Proteome of FACS-sorted wild-type mouse blood progenitor cells [1-275 of 8257]

Blood progenitor cells were sorted by flow cytometry from wild-type mice and analysed by label-free shotgun proteomics. The sorted pool is heterogeneous, containing progenitors committed to several blood lineages. These cells served as the controls for mice lacking the -77 enhancer of Gata2, which encodes a transcription factor that governs stem and progenitor cell transitions.

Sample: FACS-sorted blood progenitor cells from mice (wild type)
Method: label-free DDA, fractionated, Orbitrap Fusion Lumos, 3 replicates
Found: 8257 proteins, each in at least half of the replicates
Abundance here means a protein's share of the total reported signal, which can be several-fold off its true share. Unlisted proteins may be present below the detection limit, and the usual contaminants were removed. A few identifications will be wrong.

Hsp90ab1 (Heat shock protein HSP 90-beta) [P11499]: 10000 ppm; Eef1a1 (Elongation factor 1-alpha 1) [P10126]: 8200 ppm; Hspa8 (Heat shock cognate 71 kDa protein) [P63017]: 8100 ppm; Mpo (Myeloperoxidase) [P11247]: 8000 ppm; Actb (Actin, cytoplasmic 1) [P60710]: 7800 ppm; H2bc3 (Histone H2B type 1-B) [Q64475]: 6900 ppm; Eef2 (Elongation factor 2) [P58252]: 6300 ppm; Myh9 (Myosin-9) [Q8VDD5]: 6200 ppm; Ncl (Nucleolin) [P09405]: 5400 ppm.
Tkt (Transketolase) [P40142]: 5400 ppm; H4c1 (Histone H4) [P62806]: 5300 ppm; Tln1 (Talin-1) [P26039]: 5100 ppm; Hnrnpa2b1 (Heterogeneous nuclear ribonucleoproteins A2/B1) [O88569]: 5000 ppm; Eno1 (Alpha-enolase) [P17182]: 4900 ppm; Hspd1 (60 kDa heat shock protein, mitochondrial) [P63038]: 4700 ppm; Gapdh (Glyceraldehyde-3-phosphate dehydrogenase) [P16858]: 4700 ppm; Tubb4b (Tubulin beta-4B chain) [P68372]: 4400 ppm; Pkm (Pyruvate kinase PKM) [P52480]: 4200 ppm.
Stfa1 (Stefin-1) [P35175]: 4200 ppm; Flna (Filamin-A) [Q8BTM8]: 4000 ppm; Hspa5 (Endoplasmic reticulum chaperone BiP) [P20029]: 3900 ppm; Hsp90aa1 (Heat shock protein HSP 90-alpha) [P07901]: 3900 ppm; Tuba1b (Tubulin alpha-1B chain) [P05213]: 3800 ppm; Pdia3 (Protein disulfide-isomerase A3) [P27773]: 3600 ppm; Ppia (Peptidyl-prolyl cis-trans isomerase A) [P17742]: 3500 ppm; H3c1 (Histone H3.1) [P68433]: 3500 ppm; Ldha (L-lactate dehydrogenase A chain) [P06151]: 3400 ppm.
Atp5f1a (ATP synthase F(1) complex subunit alpha, mitochondrial) [Q03265]: 3300 ppm; Calr (Calreticulin) [P14211]: 3300 ppm; H1-2 (Histone H1.2) [P15864]: 3300 ppm; Vcp (Transitional endoplasmic reticulum ATPase) [Q01853]: 3200 ppm; Atp5f1b (ATP synthase F(1) complex catalytic subunit beta, mitochondrial) [P56480]: 3100 ppm; Aldoa (Fructose-bisphosphate aldolase) [A6ZI44]: 3000 ppm; Hsp90b1 (Endoplasmin) [P08113]: 3000 ppm; Hnrnpk (Heterogeneous nuclear ribonucleoprotein K) [P61979]: 3000 ppm; Rps3a (Small ribosomal subunit protein eS1) [P97351]: 2900 ppm.
Eif4a1 (Eukaryotic initiation factor 4A-I) [P60843]: 2800 ppm; Hist1h2af/Hist1h2ap/Hist1h2ao/… (Histone H2A type 1-F) [Q8CGP5]: 2800 ppm; Lcp1 (Plastin-2) [Q61233]: 2700 ppm; Hnrnpa1 (Heterogeneous nuclear ribonucleoprotein A1) [P49312]: 2700 ppm; Pgk1 (Phosphoglycerate kinase 1) [P09411]: 2700 ppm; P4hb (Protein disulfide-isomerase) [P09103]: 2700 ppm; Rpl6 (Large ribosomal subunit protein eL6) [P47911]: 2700 ppm; Hnrnpa3 (Heterogeneous nuclear ribonucleoprotein A3) [Q8BG05]: 2600 ppm; Lmnb1 (Lamin-B1) [P14733]: 2600 ppm.
Gpi (Glucose-6-phosphate isomerase) [P06745]: 2500 ppm; Hnrnpu (Heterogeneous nuclear ribonucleoprotein U) [Q8VEK3]: 2500 ppm; Cct4 (T-complex protein 1 subunit delta) [P80315]: 2500 ppm; Cct8 (T-complex protein 1 subunit theta) [P42932]: 2500 ppm; Cct2 (T-complex protein 1 subunit beta) [P80314]: 2500 ppm; Hspa9 (Stress-70 protein, mitochondrial) [P38647]: 2500 ppm; Rack1 (Small ribosomal subunit protein RACK1) [P68040]: 2500 ppm; Rps4x (Small ribosomal subunit protein eS4) [P62702]: 2400 ppm; Tpm3 (Tropomyosin alpha-3 chain) [P21107]: 2400 ppm.
Tpi1 (Triosephosphate isomerase) [P17751]: 2400 ppm; Npm1 (Nucleophosmin) [Q61937]: 2400 ppm; Fasn (Fatty acid synthase) [P19096]: 2300 ppm; Vim (Vimentin) [P20152]: 2300 ppm; Cct6a (T-complex protein 1 subunit zeta) [P80317]: 2200 ppm; Ran (GTP-binding nuclear protein Ran) [P62827]: 2200 ppm; Rps3 (Small ribosomal subunit protein uS3) [P62908]: 2200 ppm; Pa2g4 (Proliferation-associated protein 2G4) [P50580]: 2200 ppm; Cfl1 (Cofilin-1) [P18760]: 2200 ppm.
Cct3 (T-complex protein 1 subunit gamma) [P80318]: 2200 ppm; Pabpc1 (Polyadenylate-binding protein 1) [P29341]: 2200 ppm; Tcp1 (T-complex protein 1 subunit alpha) [P11983]: 2200 ppm; Cct5 (T-complex protein 1 subunit epsilon) [P80316]: 2200 ppm; Ddx5 (Probable ATP-dependent RNA helicase DDX5) [Q61656]: 2200 ppm; Mdh2 (Malate dehydrogenase, mitochondrial) [P08249]: 2200 ppm; Ywhae (14-3-3 protein epsilon) [P62259]: 2100 ppm; Hmgb1 (High mobility group protein B1) [P63158]: 2100 ppm; Hspa4 (Heat shock 70 kDa protein 4) [Q61316]: 2000 ppm.
Rpl3 (Large ribosomal subunit protein uL3) [P27659]: 2000 ppm; Flnb (Filamin-B) [Q80X90]: 2000 ppm; Gm20390 (Nucleoside diphosphate kinase) [E9PZF0]: 1900 ppm; Hnrnpm (Heterogeneous nuclear ribonucleoprotein M) [Q9D0E1]: 1900 ppm; Slc25a5 (ADP/ATP translocase 2) [P51881]: 1900 ppm; Rplp0 (Large ribosomal subunit protein uL10) [P14869]: 1900 ppm; Phgdh (D-3-phosphoglycerate dehydrogenase) [Q61753]: 1900 ppm; Coro1a (Coronin-1A) [O89053]: 1900 ppm; Mybbp1a (Myb-binding protein 1A) [Q7TPV4]: 1900 ppm.
Trim28 (Transcription intermediary factor 1-beta) [Q62318]: 1900 ppm; Macroh2a1 (Core histone macro-H2A.1) [Q9QZQ8]: 1900 ppm; Cltc (Clathrin heavy chain 1) [Q68FD5]: 1800 ppm; Uba1 (Ubiquitin-like modifier-activating enzyme 1) [Q02053]: 1800 ppm; Rpl5 (Large ribosomal subunit protein uL18) [P47962]: 1800 ppm; Rps16 (Small ribosomal subunit protein uS9) [P14131]: 1800 ppm; Cct7 (T-complex protein 1 subunit eta) [P80313]: 1800 ppm; Stip1 (Stress-induced-phosphoprotein 1) [Q60864]: 1800 ppm; Rpsa (Small ribosomal subunit protein uS2) [P14206]: 1800 ppm.
Kpnb1 (Importin subunit beta-1) [P70168]: 1700 ppm; Rpl7 (Large ribosomal subunit protein uL30) [P14148]: 1700 ppm; Rpl8 (Large ribosomal subunit protein uL2) [P62918]: 1700 ppm; Gdi2 (Rab GDP dissociation inhibitor beta) [Q61598]: 1700 ppm; Serbp1 (SERPINE1 mRNA-binding protein 1) [Q9CY58]: 1700 ppm; Rps18 (Small ribosomal subunit protein uS13) [P62270]: 1700 ppm; Ptbp1 (Polypyrimidine tract-binding protein 1) [P17225]: 1700 ppm; Gart (Trifunctional purine biosynthetic protein adenosine-3) [Q64737]: 1700 ppm; Mcm3 (DNA replication licensing factor MCM3) [P25206]: 1700 ppm.
Ywhaz (14-3-3 protein zeta/delta) [P63101]: 1700 ppm; Rps27a (Ubiquitin-ribosomal protein eS31 fusion protein) [P62983]: 1700 ppm; Ipo5 (Importin-5) [Q8BKC5]: 1700 ppm; H1-5 (Histone H1.5) [P43276]: 1600 ppm; Fkbp4 (Peptidyl-prolyl cis-trans isomerase FKBP4) [P30416]: 1600 ppm; Eef1g (Elongation factor 1-gamma) [Q9D8N0]: 1600 ppm; Atic (Bifunctional purine biosynthesis protein ATIC) [Q9CWJ9]: 1600 ppm; Mki67 (Proliferation marker protein Ki-67) [E9PVX6]: 1600 ppm; Eif5a (Eukaryotic translation initiation factor 5A-1) [P63242]: 1600 ppm.
Mif (Macrophage migration inhibitory factor) [P34884]: 1600 ppm; Pgam1 (Phosphoglycerate mutase 1) [Q9DBJ1]: 1600 ppm; Hnrnpl (RRM domain-containing protein) [Q3UMT7]: 1600 ppm; Cad (Multifunctional protein CAD) [B2RQC6]: 1600 ppm; Pfn1 (Profilin-1) [P62962]: 1600 ppm; Sptan1 (Spectrin alpha chain, non-erythrocytic 1) [P16546]: 1600 ppm; Rps19 (Small ribosomal subunit protein eS19) [Q9CZX8]: 1600 ppm; Rps2 (Small ribosomal subunit protein uS5) [P25444]: 1500 ppm; Rpl4 (Large ribosomal subunit protein uL4) [Q9D8E6]: 1500 ppm.
Eif3a (Eukaryotic translation initiation factor 3 subunit A) [P23116]: 1500 ppm; Rps6 (Small ribosomal subunit protein eS6) [P62754]: 1500 ppm; Dhx9 (ATP-dependent RNA helicase A) [O70133]: 1500 ppm; Rpl7a (Large ribosomal subunit protein eL8) [P12970]: 1500 ppm; Rps12 (Small ribosomal subunit protein eS12) [P63323]: 1500 ppm; Msn (Moesin) [P26041]: 1500 ppm; Pcbp1 (Poly(rC)-binding protein 1) [P60335]: 1500 ppm; Sfpq (Splicing factor, proline- and glutamine-rich) [Q8VIJ6]: 1500 ppm; Rcc2 (Protein RCC2) [Q8BK67]: 1500 ppm.
Rpl26 (Large ribosomal subunit protein uL24) [P61255]: 1500 ppm; Ddx21 (Nucleolar RNA helicase 2) [Q9JIK5]: 1500 ppm; Rpl23a (Large ribosomal subunit protein uL23) [P62751]: 1500 ppm; Snd1 (Staphylococcal nuclease domain-containing protein 1) [Q78PY7]: 1400 ppm; Impdh2 (Inosine-5'-monophosphate dehydrogenase 2) [P24547]: 1400 ppm; Top2a (DNA topoisomerase 2-alpha) [Q01320]: 1400 ppm; Rpl10/Rpl10l (Large ribosomal subunit protein uL16) [Q6ZWV3]: 1400 ppm; Rps8 (Small ribosomal subunit protein eS8) [P62242]: 1400 ppm; Tagln2 (Transgelin-2) [Q9WVA4]: 1400 ppm.
Idh2 (Isocitrate dehydrogenase [NADP], mitochondrial) [P54071]: 1400 ppm; Eef1d (Elongation factor 1-delta) [P57776]: 1400 ppm; Rplp2 (Large ribosomal subunit protein P2) [P99027]: 1400 ppm; Mcm6 (DNA replication licensing factor MCM6) [P97311]: 1400 ppm; Sptbn1 (Spectrin beta chain, non-erythrocytic 1) [Q62261]: 1400 ppm; Rps11 (Small ribosomal subunit protein uS17) [P62281]: 1400 ppm; Eprs1 (Bifunctional glutamate/proline--tRNA ligase) [Q8CGC7]: 1400 ppm; Pdia4 (Protein disulfide-isomerase A4) [P08003]: 1400 ppm; Dnmt1 (DNA (cytosine-5)-methyltransferase 1) [P13864]: 1300 ppm.
Hnrnpc (Heterogeneous nuclear ribonucleoproteins C1/C2) [Q9Z204]: 1300 ppm; Aldh2 (Aldehyde dehydrogenase, mitochondrial) [P47738]: 1300 ppm; Rps9 (Small ribosomal subunit protein uS4) [Q6ZWN5]: 1300 ppm; Hnrnph1 (Heterogeneous nuclear ribonucleoprotein H) [O35737]: 1300 ppm; Prdx1 (Peroxiredoxin-1) [P35700]: 1300 ppm; Lgals1 (Galectin-1) [P16045]: 1300 ppm; Mthfd1 (C-1-tetrahydrofolate synthase, cytoplasmic) [Q922D8]: 1300 ppm; Dync1h1 (Cytoplasmic dynein 1 heavy chain 1) [Q9JHU4]: 1300 ppm; Tubb5 (Tubulin beta-5 chain) [P99024]: 1300 ppm.
Hmgb2 (High mobility group protein B2) [P30681]: 1300 ppm; S100a9 (Protein S100-A9) [P31725]: 1200 ppm; Lta4h (Leukotriene A-4 hydrolase) [P24527]: 1200 ppm; Pgd (6-phosphogluconate dehydrogenase, decarboxylating) [Q9DCD0]: 1200 ppm; Rpl12 (Large ribosomal subunit protein uL11) [P35979]: 1200 ppm; H1-1 (Histone H1.1) [P43275]: 1200 ppm; Rps25 (Small ribosomal subunit protein eS25) [P62852]: 1200 ppm; Nono (Non-POU domain-containing octamer-binding protein) [Q99K48]: 1200 ppm; Rps17 (Small ribosomal subunit protein eS17) [P63276]: 1200 ppm.
Ddx39b (Spliceosome RNA helicase Ddx39b) [Q9Z1N5]: 1200 ppm; Ahcy (Adenosylhomocysteinase) [P50247]: 1200 ppm; Tmsb4x (Thymosin beta-4) [P20065]: 1200 ppm; Actn4 (Alpha-actinin-4) [P57780]: 1200 ppm; Cap1 (Adenylyl cyclase-associated protein 1) [P40124]: 1200 ppm; Rpl10a (Ribosomal protein) [Q5XJF6]: 1200 ppm; Mcm5 (DNA replication licensing factor MCM5) [P49718]: 1200 ppm; Rpl13 (Large ribosomal subunit protein eL13) [P47963]: 1100 ppm; Arhgdib (Rho GDP-dissociation inhibitor 2) [Q61599]: 1100 ppm.
Dars1 (Aspartate--tRNA ligase, cytoplasmic) [Q922B2]: 1100 ppm; Mcm4 (DNA replication licensing factor MCM4) [P49717]: 1100 ppm; Numa1 (Nuclear mitotic apparatus protein 1) [E9Q7G0]: 1100 ppm; Snrnp200 (U5 small nuclear ribonucleoprotein 200 kDa helicase) [Q6P4T2]: 1100 ppm; Rps15 (Small ribosomal subunit protein uS19) [P62843]: 1100 ppm; Rps7 (Small ribosomal subunit protein eS7) [P62082]: 1100 ppm; Tpr (Nucleoprotein TPR) [F6ZDS4]: 1100 ppm; Parp1 (Poly [ADP-ribose] polymerase) [Q921K2]: 1100 ppm; Pdia6 (Protein disulfide-isomerase A6) [Q3TML0]: 1100 ppm.
Ybx1 (Y-box-binding protein 1) [P62960]: 1100 ppm; H1-3 (Histone H1.3) [P43277]: 1100 ppm; Ranbp2 (E3 SUMO-protein ligase RanBP2) [Q9ERU9]: 1100 ppm; Mcm2 (DNA replication licensing factor MCM2) [P97310]: 1100 ppm; Ptma (Prothymosin alpha) [P26350]: 1100 ppm; Hnrnpf (Heterogeneous nuclear ribonucleoprotein F) [Q9Z2X1]: 1100 ppm; Rrm1 (Ribonucleoside-diphosphate reductase large subunit) [P07742]: 1100 ppm; Hsph1 (Heat shock protein 105 kDa) [Q61699]: 1100 ppm; Elane (Neutrophil elastase) [Q3UP87]: 1000 ppm.
Stmn1 (Stathmin) [P54227]: 1000 ppm; Mcm7 (DNA replication licensing factor MCM7) [Q61881]: 1000 ppm; Ctsg (Cathepsin G) [P28293]: 1000 ppm; Ppp2r1a (Serine/threonine-protein phosphatase 2A 65 kDa regulatory subunit A alpha isoform) [Q76MZ3]: 1000 ppm; Aco2 (Aconitate hydratase, mitochondrial) [Q99KI0]: 1000 ppm; Iqgap1 (Ras GTPase-activating-like protein IQGAP1) [Q9JKF1]: 1000 ppm; Rpl30 (Large ribosomal subunit protein eL30) [P62889]: 1000 ppm; Rpl19 (Large ribosomal subunit protein eL19) [P84099]: 1000 ppm; Ddx3x (RNA helicase) [B9EKE9]: 1000 ppm.
Anp32a (Acidic leucine-rich nuclear phosphoprotein 32 family member A) [O35381]: 1000 ppm; Rpl11 (Large ribosomal subunit protein uL5) [Q9CXW4]: 1000 ppm; Actr3 (Actin-related protein 3) [Q99JY9]: 1000 ppm; Calm3/Calm2/Calm1/… (Calmodulin-3) [P0DP28]: 1000 ppm; Khsrp (Far upstream element-binding protein 2) [Q3U0V1]: 1000 ppm; Rpn1 (Dolichyl-diphosphooligosaccharide--protein glycosyltransferase subunit 1) [Q91YQ5]: 990 ppm; Ssb (Lupus La protein homolog) [P32067]: 990 ppm; Paics (Bifunctional phosphoribosylaminoimidazole carboxylase/phosphoribosylaminoimidazole succinocarboxamide synthetase) [Q9DCL9]: 980 ppm; Vars1 (Valine--tRNA ligase) [Q9Z1Q9]: 980 ppm.
Nap1l1 (Nucleosome assembly protein 1-like 1) [P28656]: 980 ppm; Rpl18 (Large ribosomal subunit protein eL18) [P35980]: 970 ppm; Shmt2 (Serine hydroxymethyltransferase, mitochondrial) [Q9CZN7]: 960 ppm; Rpl34 (Large ribosomal subunit protein eL34) [Q9D1R9]: 950 ppm; Set (Protein SET) [Q9EQU5]: 950 ppm; Kars1 (Lysine--tRNA ligase) [Q99MN1]: 940 ppm; Prpf19 (Pre-mRNA-processing factor 19) [Q99KP6]: 930 ppm; Prtn3 (Myeloblastin) [Q61096]: 930 ppm; Hmgn2 (Non-histone chromosomal protein HMG-17) [P09602]: 930 ppm.
Park7 (Parkinson disease protein 7 homolog) [Q99LX0]: 930 ppm; Rpl23 (Large ribosomal subunit protein uL14) [P62830]: 920 ppm; Prdx2 (Peroxiredoxin-2) [Q61171]: 920 ppm; Gpx1 (Glutathione peroxidase 1) [P11352]: 910 ppm; G3bp1 (Ras GTPase-activating protein-binding protein 1) [P97855]: 910 ppm; Rpl14 (Large ribosomal subunit protein eL14) [Q9CR57]: 910 ppm; Pcna (Proliferating cell nuclear antigen) [P17918]: 910 ppm; Rps21 (Small ribosomal subunit protein eS21) [Q9CQR2]: 910 ppm; Btf3 (Transcription factor BTF3) [Q64152]: 910 ppm.
Naca (Nascent polypeptide-associated complex subunit alpha, muscle-specific form) [P70670]: 910 ppm; Rps10 (Small ribosomal subunit protein eS10) [P63325]: 900 ppm; Prdx6 (Peroxiredoxin-6) [O08709]: 900 ppm; Clic1 (Chloride intracellular channel protein 1) [Q9Z1Q5]: 900 ppm; Ywhag (14-3-3 protein gamma) [P61982]: 900 ppm; Prmt1 (Protein arginine N-methyltransferase 1) [Q9JIF0]: 900 ppm; Ruvbl1 (RuvB-like 1) [P60122]: 900 ppm; Phb1 (Prohibitin 1) [P67778]: 900 ppm; Sf3b3 (Splicing factor 3B subunit 3) [Q921M3]: 900 ppm.
Gmps (GMP synthase [glutamine-hydrolyzing]) [Q3THK7]: 890 ppm; Smarcc1 (SWI/SNF complex subunit SMARCC1) [P97496]: 890 ppm; Plec (Plectin) [Q9QXS1]: 890 ppm; Rps14 (Small ribosomal subunit protein uS11) [P62264]: 880 ppm; Tufm (Elongation factor Tu, mitochondrial) [Q8BFR5]: 880 ppm; Rpl18a (Large ribosomal subunit protein eL20) [P62717]: 880 ppm; Psme1 (Proteasome activator complex subunit 1) [P97371]: 880 ppm; Chd4 (Chromodomain-helicase-DNA-binding protein 4) [Q6PDQ2]: 880 ppm; Rbbp7 (Histone-binding protein RBBP7) [Q60973]: 880 ppm.
Hyou1 (Hypoxia up-regulated protein 1) [Q9JKR6]: 870 ppm; Canx (Calnexin) [P35564]: 870 ppm; Ptpn6 (Tyrosine-protein phosphatase non-receptor type 6) [P29351]: 870 ppm; Got2 (Aspartate aminotransferase, mitochondrial) [P05202]: 870 ppm; Hnrnpab (Heterogeneous nuclear ribonucleoprotein A/B) [Q99020]: 870 ppm; Ppid (Peptidyl-prolyl cis-trans isomerase D) [Q9CR16]: 870 ppm; Acly (ATP-citrate synthase) [Q91V92]: 870 ppm; Fbl (rRNA 2'-O-methyltransferase fibrillarin) [P35550]: 870 ppm; Mthfd1l (Monofunctional C1-tetrahydrofolate synthase, mitochondrial) [Q3V3R1]: 860 ppm.
Ruvbl2 (RuvB-like 2) [Q9WTM5]: 860 ppm; Hnrnpa0 (Heterogeneous nuclear ribonucleoprotein A0) [Q9CX86]: 860 ppm; Rps20 (Small ribosomal subunit protein uS10) [P60867]: 860 ppm; Anxa1 (Annexin A1) [P10107]: 860 ppm; Wdr1 (WD repeat-containing protein 1) [O88342]: 850 ppm; Rrbp1 (Ribosome-binding protein 1) [Q99PL5]: 850 ppm; Nudc (Nuclear migration protein nudC) [O35685]: 850 ppm; Rpl17 (Large ribosomal subunit protein uL22) [Q9CPR4]: 850 ppm; Phb2 (Prohibitin-2) [O35129]: 840 ppm.
Cstdc5 (Cystatin domain containing 5) [Q497J0]: 840 ppm; Matr3 (Matrin-3) [Q8K310]: 840 ppm; Arhgdia (Rho GDP-dissociation inhibitor 1) [Q99PT1]: 840 ppm; Nasp (Nuclear autoantigenic sperm protein) [Q99MD9]: 830 ppm; Rpl28 (Large ribosomal subunit protein eL28) [P41105]: 830 ppm; Vdac1 (Non-selective voltage-gated ion channel VDAC1) [Q60932]: 830 ppm; Eif4g1 (Eukaryotic translation initiation factor 4, gamma 1) [E9PVC5]: 830 ppm; Myl6 (Myosin light polypeptide 6) [Q60605]: 820 ppm; Sdha (Succinate dehydrogenase [ubiquinone] flavoprotein subunit, mitochondrial) [Q8K2B3]: 820 ppm.
Prpf8 (Pre-mRNA-processing-splicing factor 8) [Q99PV0]: 820 ppm; Lrpprc (Leucine-rich PPR motif-containing protein, mitochondrial) [Q6PB66]: 820 ppm; Syncrip (Heterogeneous nuclear ribonucleoprotein Q) [Q7TMK9]: 820 ppm; Cacybp (Calcyclin-binding protein) [Q9CXW3]: 820 ppm; Psat1 (Phosphoserine aminotransferase) [Q99K85]: 810 ppm.

Chaperones, translation elongation factors, cytoskeletal proteins, histones and glycolytic enzymes lead the list, as expected for proliferating cells. Myeloperoxidase and stefin-1 rank among the most abundant proteins, reflecting myeloid-committed progenitors in the sorted pool.